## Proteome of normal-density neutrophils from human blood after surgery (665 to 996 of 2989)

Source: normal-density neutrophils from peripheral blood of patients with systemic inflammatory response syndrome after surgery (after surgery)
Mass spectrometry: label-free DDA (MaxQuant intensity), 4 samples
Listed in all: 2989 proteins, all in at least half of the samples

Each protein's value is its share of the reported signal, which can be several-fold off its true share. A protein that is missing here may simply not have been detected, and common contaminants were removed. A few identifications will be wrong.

26S proteasome non-ATPase regulatory subunit 3 (PSMD3) [O43242]: 0.016%; Large ribosomal subunit protein eL15 (RPL15) [P61313]: 0.016%; Translocator protein (TSPO) [P30536]: 0.016%; Persulfide dioxygenase ETHE1, mitochondrial (ETHE1) [O95571]: 0.016%; Serine/arginine-rich splicing factor 2 (SRSF2) [Q01130]: 0.016%; 116 kDa U5 small nuclear ribonucleoprotein component (EFTUD2) [Q15029]: 0.016%; Thioredoxin-related transmembrane protein 4 (TMX4) [Q9H1E5]: 0.016%; Dynactin subunit 2 (DCTN2) [Q13561]: 0.016%; Endoplasmic reticulum aminopeptidase 1 (ERAP1) [Q9NZ08]: 0.016%; Prostaglandin E synthase 3 (PTGES3) [Q15185]: 0.016%; Neprilysin (MME) [P08473]: 0.016%; Large ribosomal subunit protein uL4 (RPL4) [P36578]: 0.016%; HLA class I histocompatibility antigen, A alpha chain (HLA-A) [P04439]: 0.016%; Small ribosomal subunit protein eS8 (RPS8) [P62241]: 0.016%; Signal peptidase complex subunit 1 (SPCS1) [Q9Y6A9]: 0.016%; Carbonic anhydrase 4 (CA4) [P22748]: 0.016%; Heterogeneous nuclear ribonucleoprotein A/B (HNRNPAB) [Q99729]: 0.016%; Proteasome subunit alpha type-1 (PSMA1) [P25786]: 0.016%; Hsc70-interacting protein (ST13/ST13P5/ST13P4) [P50502]: 0.015%; V-type proton ATPase subunit C 1 (ATP6V1C1) [P21283]: 0.015%; Small nuclear ribonucleoprotein-associated proteins B and B' (SNRPB/SNRPN) [P14678]: 0.015%; Catechol O-methyltransferase (COMT) [P21964]: 0.015%; Protein THEMIS2 (THEMIS2) [Q5TEJ8]: 0.015%; Calcyclin-binding protein (CACYBP) [Q9HB71]: 0.015%; Programmed cell death protein 6 (PDCD6) [O75340]: 0.015%.
S-formylglutathione hydrolase (ESD) [P10768]: 0.015%; Glyoxalase domain-containing protein 4 (GLOD4) [Q9HC38]: 0.015%; Extended synaptotagmin-1 (ESYT1) [Q9BSJ8]: 0.015%; Bifunctional purine biosynthesis protein ATIC (ATIC) [P31939]: 0.015%; Small ribosomal subunit protein uS4 (RPS9) [P46781]: 0.015%; Septin-5 (SEPTIN5) [Q99719]: 0.015%; Bifunctional phosphoribosylaminoimidazole carboxylase/phosphoribosylaminoimidazole succinocarboxamide synthetase (PAICS) [P22234]: 0.015%; Cytochrome c oxidase subunit 4 isoform 1, mitochondrial (COX4I1) [P13073]: 0.015%; Small ribosomal subunit protein eS4, X isoform (RPS4X) [P62701]: 0.015%; Actin nucleation-promoting factor WAS (WAS) [P42768]: 0.015%; Heterogeneous nuclear ribonucleoprotein U-like protein 1 (HNRNPUL1) [Q9BUJ2]: 0.015%; Paxillin (PXN) [P49023]: 0.015%; ATP-dependent RNA helicase DDX1 (DDX1) [Q92499]: 0.015%; RNA-splicing ligase RtcB homolog (RTCB) [Q9Y3I0]: 0.015%; Galectin-1 (LGALS1) [P09382]: 0.015%; Staphylococcal nuclease domain-containing protein 1 (SND1) [Q7KZF4]: 0.015%; Mitotic checkpoint protein BUB3 (BUB3) [O43684]: 0.015%; Proteasome subunit alpha type-2 (PSMA2) [P25787]: 0.015%; Urokinase plasminogen activator surface receptor (PLAUR) [Q03405]: 0.015%; Kinesin-1 heavy chain (KIF5B) [P33176]: 0.015%; Differentially expressed in FDCP 6 homolog (DEF6) [Q9H4E7]: 0.015%; RNA-binding motif protein, X chromosome (RBMX/RBMXL1) [P38159]: 0.015%; V-type proton ATPase subunit E 1 (ATP6V1E1) [P36543]: 0.015%; 26S proteasome non-ATPase regulatory subunit 6 (PSMD6) [Q15008]: 0.015%; Cytochrome b-c1 complex subunit 2, mitochondrial (UQCRC2) [P22695]: 0.015%.
Gamma-interferon-inducible protein 16 (IFI16) [Q16666]: 0.014%; Cytochrome c oxidase subunit 2 (MT-CO2) [P00403]: 0.014%; AMP deaminase 2 (AMPD2) [Q01433]: 0.014%; Cytoplasmic dynein 1 light intermediate chain 1 (DYNC1LI1) [Q9Y6G9]: 0.014%; Cell cycle control protein 50A (TMEM30A) [Q9NV96]: 0.014%; Stress-70 protein, mitochondrial (HSPA9) [P38646]: 0.014%; Phosphatidylinositol 4,5-bisphosphate 3-kinase catalytic subunit delta isoform (PIK3CD) [O00329]: 0.014%; Adhesion G protein-coupled receptor E5 (ADGRE5) [P48960]: 0.014%; Small ribosomal subunit protein uS13 (RPS18) [P62269]: 0.014%; Histone-binding protein RBBP4 (RBBP4) [Q09028]: 0.014%; STE20-like serine/threonine-protein kinase (SLK) [Q9H2G2]: 0.014%; LIM and senescent cell antigen-like-containing domain protein 1 (LIMS1) [P48059]: 0.014%; AP-1 complex subunit gamma-1 (AP1G1) [O43747]: 0.014%; Non-selective voltage-gated ion channel VDAC3 (VDAC3) [Q9Y277]: 0.014%; Small ribosomal subunit protein uS15 (RPS13) [P62277]: 0.014%; Heterogeneous nuclear ribonucleoprotein Q (SYNCRIP) [O60506]: 0.014%; Signal recognition particle 14 kDa protein (SRP14) [P37108]: 0.014%; E3 ubiquitin/ISG15 ligase TRIM25 (TRIM25) [Q14258]: 0.014%; Far upstream element-binding protein 1 (FUBP1) [Q96AE4]: 0.014%; Ras-related protein Rab-32 (RAB32) [Q13637]: 0.014%; Protein phosphatase 1 regulatory subunit 7 (PPP1R7) [Q15435]: 0.014%; Inosine-5'-monophosphate dehydrogenase 1 (IMPDH1) [P20839]: 0.014%; Serine/arginine-rich splicing factor 7 (SRSF7) [Q16629]: 0.014%; ATP synthase F(1) complex subunit gamma, mitochondrial (ATP5F1C) [P36542]: 0.014%; Alkyldihydroxyacetonephosphate synthase, peroxisomal (AGPS) [O00116]: 0.014%.
AP-2 complex subunit beta (AP2B1) [P63010]: 0.014%; Protein ERGIC-53 (LMAN1) [P49257]: 0.014%; Very long-chain specific acyl-CoA dehydrogenase, mitochondrial (ACADVL) [P49748]: 0.014%; Phospholipid-transporting ATPase IA (ATP8A1) [Q9Y2Q0]: 0.014%; Tumor protein D54 (TPD52L2) [O43399]: 0.014%; Eukaryotic translation initiation factor 2 subunit 1 (EIF2S1) [P05198]: 0.014%; Large ribosomal subunit protein eL18 (RPL18) [Q07020]: 0.014%; Very-long-chain 3-oxoacyl-CoA reductase (HSD17B12) [Q53GQ0]: 0.014%; Large ribosomal subunit protein uL15 (RPL27A) [P46776]: 0.014%; Dihydrolipoyl dehydrogenase, mitochondrial (DLD) [P09622]: 0.013%; Coatomer subunit gamma-1 (COPG1) [Q9Y678]: 0.013%; Tubulin-specific chaperone A (TBCA) [O75347]: 0.013%; Acyl-protein thioesterase 1 (LYPLA1) [O75608]: 0.013%; Arf-GAP with SH3 domain, ANK repeat and PH domain-containing protein 1 (ASAP1) [Q9ULH1]: 0.013%; Cystatin-B (CSTB) [P04080]: 0.013%; UV excision repair protein RAD23 homolog B (RAD23B) [P54727]: 0.013%; Echinoderm microtubule-associated protein-like 4 (EML4) [Q9HC35]: 0.013%; Ras-related protein Rab-18 (RAB18) [Q9NP72]: 0.013%; Serine/threonine-protein kinase OSR1 (OXSR1) [O95747]: 0.013%; Large ribosomal subunit protein uL18 (RPL5) [P46777]: 0.013%; Ubiquitin carboxyl-terminal hydrolase 9X (USP9X) [Q93008]: 0.013%; Sorcin (SRI) [P30626]: 0.013%; ARF GTPase-activating protein GIT2 (GIT2) [Q14161]: 0.013%; Adenosine 5'-monophosphoramidase HINT1 (HINT1) [P49773]: 0.013%; Ras suppressor protein 1 (RSU1) [Q15404]: 0.013%.
V-type proton ATPase 116 kDa subunit a 1 (ATP6V0A1) [Q93050]: 0.013%; Immunoglobulin alpha Fc receptor (FCAR) [P24071]: 0.013%; C-type lectin domain family 12 member A (CLEC12A) [Q5QGZ9]: 0.013%; Dolichyl-diphosphooligosaccharide--protein glycosyltransferase 48 kDa subunit (DDOST) [P39656]: 0.013%; Importin-5 (IPO5) [O00410]: 0.013%; Serine/threonine-protein phosphatase PP1-beta catalytic subunit (PPP1CB) [P62140]: 0.013%; 26S proteasome regulatory subunit 7 (PSMC2) [P35998]: 0.013%; Synaptophysin-like protein 1 (SYPL1) [Q16563]: 0.013%; E3 ubiquitin-protein ligase CBL (CBL) [P22681]: 0.013%; Guanine nucleotide-binding protein subunit alpha-13 (GNA13) [Q14344]: 0.013%; Mannose-1-phosphate guanylyltransferase catalytic subunit beta (GMPPB) [Q9Y5P6]: 0.013%; Small ribosomal subunit protein eS17 (RPS17) [P08708]: 0.013%; Adhesion G protein-coupled receptor G3 (ADGRG3) [Q86Y34]: 0.013%; Aspartate aminotransferase, cytoplasmic (GOT1) [P17174]: 0.013%; Non-selective voltage-gated ion channel VDAC2 (VDAC2) [P45880]: 0.013%; ATP synthase peripheral stalk subunit OSCP, mitochondrial (ATP5PO) [P48047]: 0.013%; Leucine-rich alpha-2-glycoprotein (LRG1) [P02750]: 0.013%; Prohibitin 1 (PHB1) [P35232]: 0.013%; Eukaryotic translation initiation factor 3 subunit C (EIF3C/EIF3CL) [Q99613]: 0.013%; NADH-cytochrome b5 reductase 3 (CYB5R3) [P00387]: 0.013%; Nuclear factor NF-kappa-B p105 subunit (NFKB1) [P19838]: 0.013%; Translin-associated protein X (TSNAX) [Q99598]: 0.013%; Glutamine--tRNA ligase (QARS1) [P47897]: 0.013%; Probable ATP-dependent RNA helicase DDX5 (DDX5) [P17844]: 0.013%; RAS guanyl-releasing protein 2 (RASGRP2) [Q7LDG7]: 0.013%.
Small nuclear ribonucleoprotein Sm D3 (SNRPD3) [P62318]: 0.013%; Large ribosomal subunit protein eL14 (RPL14) [P50914]: 0.013%; Interferon-induced 35 kDa protein (IFI35) [P80217]: 0.013%; Valine--tRNA ligase (VARS1) [P26640]: 0.013%; SH3 domain-containing kinase-binding protein 1 (SH3KBP1) [Q96B97]: 0.012%; 26S proteasome non-ATPase regulatory subunit 11 (PSMD11) [O00231]: 0.012%; Ras-related protein Rab-35 (RAB35) [Q15286]: 0.012%; Cytosol aminopeptidase (LAP3) [P28838]: 0.012%; Sister chromatid cohesion protein PDS5 homolog B (PDS5B) [Q9NTI5]: 0.012%; RAS protein activator like-3 (RASAL3) [Q86YV0]: 0.012%; Eukaryotic translation initiation factor 3 subunit L (EIF3L) [Q9Y262]: 0.012%; Apoptosis regulator BAX (BAX) [Q07812]: 0.012%; Protein SEC13 homolog (SEC13) [P55735]: 0.012%; Phosphatidylinositol-binding clathrin assembly protein (PICALM) [Q13492]: 0.012%; THO complex subunit 4 (ALYREF) [Q86V81]: 0.012%; Density-regulated protein (DENR) [O43583]: 0.012%; Supervillin (SVIL) [O95425]: 0.012%; Ribosyldihydronicotinamide dehydrogenase [quinone] (NQO2) [P16083]: 0.012%; Poly(rC)-binding protein 2 (PCBP2) [Q15366]: 0.012%; NEDD8-conjugating enzyme Ubc12 (UBE2M) [P61081]: 0.012%; Proteasome adapter and scaffold protein ECM29 (ECPAS) [Q5VYK3]: 0.012%; Integrin alpha-L (ITGAL) [P20701]: 0.012%; Omega-amidase NIT2 (NIT2) [Q9NQR4]: 0.012%; FYVE, RhoGEF and PH domain-containing protein 3 (FGD3) [Q5JSP0]: 0.012%; 6-phosphofructo-2-kinase/fructose-2,6-bisphosphatase 2 (PFKFB2) [O60825]: 0.012%.
Pleckstrin homology domain-containing family O member 2 (PLEKHO2) [Q8TD55]: 0.012%; Splicing factor U2AF 65 kDa subunit (U2AF2) [P26368]: 0.012%; Small ribosomal subunit protein eS7 (RPS7) [P62081]: 0.012%; Glutamate--cysteine ligase regulatory subunit (GCLM) [P48507]: 0.012%; eIF5-mimic protein 2 (BZW1) [Q7L1Q6]: 0.012%; Aconitate hydratase, mitochondrial (ACO2) [Q99798]: 0.012%; Ras-related protein Rab-44 (RAB44) [Q7Z6P3]: 0.012%; Alcohol dehydrogenase class-3 (ADH5) [P11766]: 0.012%; Glutathione S-transferase kappa 1 (GSTK1) [Q9Y2Q3]: 0.012%; Ubiquitin-conjugating enzyme E2 L3 (UBE2L3) [P68036]: 0.012%; Thromboxane-A synthase (TBXAS1) [P24557]: 0.012%; TBC1 domain family member 22B (TBC1D22B) [Q9NU19]: 0.012%, found in 3 of 4; Dedicator of cytokinesis protein 11 (DOCK11) [Q5JSL3]: 0.012%; Signal recognition particle 9 kDa protein (SRP9) [P49458]: 0.012%; Tyrosine-protein kinase BTK (BTK) [Q06187]: 0.012%; Vacuolar protein sorting-associated protein 4B (VPS4B) [O75351]: 0.012%; Stathmin (STMN1) [P16949]: 0.012%; Ubiquitin carboxyl-terminal hydrolase isozyme L3 (UCHL3) [P15374]: 0.012%; Leukotriene B4 receptor 1 (LTB4R) [Q15722]: 0.012%; WW domain-binding protein 2 (WBP2) [Q969T9]: 0.012%; MOB kinase activator 1A (MOB1A/MOB1B) [Q9H8S9]: 0.011%; Phosphatidylinositol 3-kinase regulatory subunit alpha (PIK3R1) [P27986]: 0.011%; Di-N-acetylchitobiase (CTBS) [Q01459]: 0.011%; Peroxiredoxin-2 (PRDX2) [P32119]: 0.011%; Nucleobindin-1 (NUCB1) [Q02818]: 0.011%.
Malignant T-cell-amplified sequence 1 (MCTS1) [Q9ULC4]: 0.011%; Mitochondrial peptide methionine sulfoxide reductase (MSRA) [Q9UJ68]: 0.011%; Disintegrin and metalloproteinase domain-containing protein 10 (ADAM10) [O14672]: 0.011%; Leukocyte surface antigen CD47 (CD47) [Q08722]: 0.011%; Rho guanine nucleotide exchange factor 2 (ARHGEF2) [Q92974]: 0.011%; Dolichyl-diphosphooligosaccharide--protein glycosyltransferase subunit STT3B (STT3B) [Q8TCJ2]: 0.011%; Beta-hexosaminidase subunit beta (HEXB) [P07686]: 0.011%; ATP-dependent RNA helicase DHX15 (DHX15) [O43143]: 0.011%; Multifunctional protein CAD (CAD) [P27708]: 0.011%; SH3 domain-binding glutamic acid-rich-like protein 3 (SH3BGRL3) [Q9H299]: 0.011%; Argininosuccinate lyase (ASL) [P04424]: 0.011%; Small ribosomal subunit protein eS10 (RPS10-NUDT3) [S4R435]: 0.011%; 26S proteasome regulatory subunit 8 (PSMC5) [P62195]: 0.011%; Basigin (BSG) [P35613]: 0.011%; Small ribosomal subunit protein eS25 (RPS25) [P62851]: 0.011%; SWI/SNF complex subunit SMARCC2 (SMARCC2) [Q8TAQ2]: 0.011%; Ubiquitin carboxyl-terminal hydrolase 7 (USP7) [Q93009]: 0.011%; Small ribosomal subunit protein uS8 (RPS15A) [P62244]: 0.011%; Beta-galactosidase (GLB1) [P16278]: 0.011%; Heat shock 70 kDa protein 6 (HSPA6/HSPA7) [P17066]: 0.011%, found in 3 of 4; COP9 signalosome complex subunit 6 (COPS6) [Q7L5N1]: 0.011%; Clathrin interactor 1 (CLINT1) [Q14677]: 0.011%; Large ribosomal subunit protein uL10 (RPLP0/RPLP0P6) [P05388]: 0.011%; Lupus La protein (SSB) [P05455]: 0.011%; Hydroxyacylglutathione hydrolase, mitochondrial (HAGH) [Q16775]: 0.011%.
U1 small nuclear ribonucleoprotein A (SNRPA) [P09012]: 0.011%; Vacuolar protein sorting-associated protein 29 (VPS29) [Q9UBQ0]: 0.011%; Ester hydrolase C11orf54 (C11orf54) [Q9H0W9]: 0.011%; 26S proteasome non-ATPase regulatory subunit 12 (PSMD12) [O00232]: 0.011%; Mitogen-activated protein kinase 15 (MAPK15) [Q8TD08]: 0.011%, found in 3 of 4; Obg-like ATPase 1 (OLA1) [Q9NTK5]: 0.011%; Gamma-adducin (ADD3) [Q9UEY8]: 0.011%; Large ribosomal subunit protein eL22 (RPL22) [P35268]: 0.011%; Signal peptidase complex catalytic subunit SEC11A (SEC11A) [P67812]: 0.011%; Eukaryotic translation initiation factor 3 subunit E (EIF3E) [P60228]: 0.011%; Sodium/potassium-transporting ATPase subunit alpha-1 (ATP1A1) [P05023]: 0.011%; Serine/threonine-protein phosphatase 2A 55 kDa regulatory subunit B alpha isoform (PPP2R2A) [P63151]: 0.01%; Septin-9 (SEPTIN9) [Q9UHD8]: 0.01%; Adenosine kinase (ADK) [P55263]: 0.01%; Splicing factor 3B subunit 3 (SF3B3) [Q15393]: 0.01%; Motile sperm domain-containing protein 2 (MOSPD2) [Q8NHP6]: 0.01%; Transportin-3 (TNPO3) [Q9Y5L0]: 0.01%; Lysosomal alpha-mannosidase (MAN2B1) [O00754]: 0.01%; Phospholipid-transporting ATPase IF (ATP11B) [Q9Y2G3]: 0.01%; Small ribosomal subunit protein uS11 (RPS14) [P62263]: 0.01%; Adenylosuccinate lyase (ADSL) [P30566]: 0.01%; DAZ-associated protein 1 (DAZAP1) [Q96EP5]: 0.01%; Large ribosomal subunit protein uL11 (RPL12) [P30050]: 0.01%; Trifunctional purine biosynthetic protein adenosine-3 (GART) [P22102]: 0.01%; ATP synthase peripheral stalk subunit b, mitochondrial (ATP5PB) [P24539]: 0.01%.
Lymphocyte cytosolic protein 2 (LCP2) [Q13094]: 0.01%; Glycine--tRNA ligase (GARS1) [P41250]: 0.01%; Proteasome subunit beta type-4 (PSMB4) [P28070]: 0.01%; Elongation factor 1-beta (EEF1B2) [P24534]: 0.01%; Putative RNA-binding protein Luc7-like 2 (LUC7L2/FMC1) [Q9Y383]: 0.01%; CUGBP Elav-like family member 2 (CELF2) [O95319]: 0.01%; Monocarboxylate transporter 4 (SLC16A3) [O15427]: 0.01%; Ubiquitin carboxyl-terminal hydrolase 14 (USP14) [P54578]: 0.01%; Large ribosomal subunit protein uL1 (RPL10A) [P62906]: 0.01%; CD44 antigen (CD44) [P16070]: 0.01%; Synaptotagmin-like protein 1 (SYTL1) [Q8IYJ3]: 0.01%; SAM and SH3 domain-containing protein 3 (SASH3) [O75995]: 0.01%; RNA-binding protein Raly (RALY) [Q9UKM9]: 0.01%; Tripeptidyl-peptidase 2 (TPP2) [P29144]: 0.01%; GDP-L-fucose synthase (GFUS) [Q13630]: 0.01%; RNA-binding protein FUS (FUS) [P35637]: 0.01%; Isoleucine--tRNA ligase, cytoplasmic (IARS1) [P41252]: 0.0099%; Peroxisomal acyl-coenzyme A oxidase 1 (ACOX1) [Q15067]: 0.0099%; Beta-2-microglobulin (B2M) [P61769]: 0.0099%; Heterogeneous nuclear ribonucleoprotein H2 (HNRNPH2) [P55795]: 0.0099%; WAS/WASL-interacting protein family member 1 (WIPF1) [O43516]: 0.0099%; Ribose-5-phosphate isomerase (RPIA) [P49247]: 0.0099%; Ras-related protein Rap-2c (RAP2C) [Q9Y3L5]: 0.0098%; Calcium uniporter protein, mitochondrial (MCU) [Q8NE86]: 0.0098%; Calcium/calmodulin-dependent protein kinase type II subunit gamma (CAMK2G) [Q13555]: 0.0098%.
Matrin-3 (MATR3) [P43243]: 0.0098%; Glycerol-3-phosphate dehydrogenase, mitochondrial (GPD2) [P43304]: 0.0098%; IST1 homolog (IST1) [P53990]: 0.0098%; S-phase kinase-associated protein 1 (SKP1) [P63208]: 0.0098%; Actin-binding protein WASF2 (WASF2) [Q9Y6W5]: 0.0097%; Probable ATP-dependent RNA helicase DDX6 (DDX6) [P26196]: 0.0097%; Splicing factor 3A subunit 1 (SF3A1) [Q15459]: 0.0097%; Costars family protein ABRACL (ABRACL) [Q9P1F3]: 0.0097%; Eukaryotic translation initiation factor 2 subunit 3 (EIF2S3/EIF2S3B) [P41091]: 0.0096%; Xaa-Pro aminopeptidase 1 (XPNPEP1) [Q9NQW7]: 0.0096%; CXXC motif containing zinc binding protein (CZIB) [Q9NWV4]: 0.0096%; Proteasome subunit alpha type-3 (PSMA3) [P25788]: 0.0096%; Ankyrin repeat domain-containing protein 13A (ANKRD13A) [Q8IZ07]: 0.0096%; Arginine--tRNA ligase, cytoplasmic (RARS1) [P54136]: 0.0096%; Alanine--tRNA ligase, cytoplasmic (AARS1) [P49588]: 0.0095%; Aldehyde dehydrogenase, mitochondrial (ALDH2) [P05091]: 0.0095%; Leukocyte immunoglobulin-like receptor subfamily B member 2 (LILRB2) [Q8N423]: 0.0095%; Protein phosphatase 1A (PPM1A) [P35813]: 0.0095%; Complement component C1q receptor (CD93) [Q9NPY3]: 0.0094%; S-methyl-5'-thioadenosine phosphorylase (MTAP) [Q13126]: 0.0094%; Thioredoxin reductase 1, cytoplasmic (TXNRD1) [Q16881]: 0.0094%; Nucleoside diphosphate kinase A (NME1) [P15531]: 0.0094%; Cathepsin B (CTSB) [P07858]: 0.0094%; Calcium-binding and coiled-coil domain-containing protein 2 (CALCOCO2) [Q13137]: 0.0094%; Small ribosomal subunit protein uS17 (RPS11) [P62280]: 0.0094%.
Signal transducer and activator of transcription 1-alpha/beta (STAT1) [P42224]: 0.0094%; Type 2 phosphatidylinositol 4,5-bisphosphate 4-phosphatase (PIP4P2) [Q8N4L2]: 0.0093%; E3 ubiquitin-protein ligase UBR4 (UBR4) [Q5T4S7]: 0.0093%; Ras-related protein Rab-8A (RAB8A) [P61006]: 0.0093%; Serrate RNA effector molecule homolog (SRRT) [Q9BXP5]: 0.0093%; Small ubiquitin-related modifier 2 (SUMO2/SUMO4/SUMO3) [P61956]: 0.0093%, found in 3 of 4; Dynamin-1-like protein (DNM1L) [O00429]: 0.0092%; Inorganic pyrophosphatase 2, mitochondrial (PPA2) [Q9H2U2]: 0.0092%; Prolyl endopeptidase (PREP) [P48147]: 0.0091%; Histidine--tRNA ligase, cytoplasmic (HARS1/HARS2) [P12081]: 0.0091%; Calpastatin (CAST) [P20810]: 0.0091%; Ganglioside GM2 activator (GM2A) [P17900]: 0.0091%; Caspase-1 (CASP1) [P29466]: 0.0091%; Syntaxin-7 (STX7) [O15400]: 0.0091%; Ras-related protein Rap-2b (RAP2B) [P61225]: 0.0091%; Medium-chain specific acyl-CoA dehydrogenase, mitochondrial (ACADM) [P11310]: 0.0091%, found in 3 of 4; Tubulin beta-8 chain (TUBB8/TUBB8B) [Q3ZCM7]: 0.0091%; RuvB-like 2 (RUVBL2) [Q9Y230]: 0.0091%; Atlastin-3 (ATL3) [Q6DD88]: 0.0091%; 1-phosphatidylinositol 4,5-bisphosphate phosphodiesterase beta-2 (PLCB2) [Q00722]: 0.0091%; Transmembrane protein 205 (TMEM205) [Q6UW68]: 0.009%; Allograft inflammatory factor 1 (AIF1) [P55008]: 0.009%; Protein 4.1 (EPB41) [P11171]: 0.009%, found in 3 of 4; Synaptosomal-associated protein 23 (SNAP23) [O00161]: 0.009%; Glucosamine-6-phosphate deaminase 1 (GNPDA1) [P46926]: 0.009%.
Serine/threonine-protein kinase TAO3 (TAOK3) [Q9H2K8]: 0.009%; Ras-related protein Rap-1A (RAP1A) [P62834]: 0.009%; Myristoylated alanine-rich C-kinase substrate (MARCKS) [P29966]: 0.0089%; Transmembrane emp24 domain-containing protein 9 (TMED9) [Q9BVK6]: 0.0089%; Ribulose-phosphate 3-epimerase (RPE/RPEL1) [Q96AT9]: 0.0089%; ADP-ribosylation factor 4 (ARF4) [P18085]: 0.0089%; Acetyl-CoA acetyltransferase, mitochondrial (ACAT1) [P24752]: 0.0088%; Aflatoxin B1 aldehyde reductase member 2 (AKR7A2) [O43488]: 0.0088%; Phenylalanine--tRNA ligase beta subunit (FARSB) [Q9NSD9]: 0.0088%; Ragulator complex protein LAMTOR5 (LAMTOR5) [O43504]: 0.0088%; Programmed cell death protein 10 (PDCD10) [Q9BUL8]: 0.0088%; Sterol carrier protein 2 (SCP2) [P22307]: 0.0087%; Eukaryotic translation initiation factor 4E (EIF4E) [P06730]: 0.0087%; Small ribosomal subunit protein uS9 (RPS16) [P62249]: 0.0087%; Cytokine-like nuclear factor N-PAC (GLYR1) [Q49A26]: 0.0087%; Carnitine O-palmitoyltransferase 1, liver isoform (CPT1A) [P50416]: 0.0087%; Mannosyl-oligosaccharide glucosidase (MOGS) [Q13724]: 0.0087%; Anoctamin-10 (ANO10) [Q9NW15]: 0.0087%; Serine/threonine-protein kinase PAK 1 (PAK1) [Q13153]: 0.0087%; Brefeldin A-inhibited guanine nucleotide-exchange protein 1 (ARFGEF1) [Q9Y6D6]: 0.0087%; U3 small nucleolar RNA-associated protein 6 homolog (UTP6) [Q9NYH9]: 0.0086%, found in 2 of 4; Eukaryotic translation initiation factor 4 gamma 2 (EIF4G2) [P78344]: 0.0086%; Ubiquitin-conjugating enzyme E2 D2 (UBE2D2/UBE2D3) [P62837]: 0.0086%; Peptidyl-prolyl cis-trans isomerase FKBP5 (FKBP5) [Q13451]: 0.0086%; Inositol 1,4,5-trisphosphate receptor-interacting protein (ITPRIP) [Q8IWB1]: 0.0086%.
Hypoxia up-regulated protein 1 (HYOU1) [Q9Y4L1]: 0.0085%; Tyrosine-protein phosphatase non-receptor type 11 (PTPN11) [Q06124]: 0.0085%; Tumor necrosis factor alpha-induced protein 8 (TNFAIP8) [O95379]: 0.0085%; Serine/threonine-protein kinase 38 (STK38) [Q15208]: 0.0085%; Aspartate aminotransferase, mitochondrial (GOT2) [P00505]: 0.0085%; High mobility group protein B3 (HMGB3) [O15347]: 0.0085%; Hydroxyacyl-coenzyme A dehydrogenase, mitochondrial (HADH) [Q16836]: 0.0085%.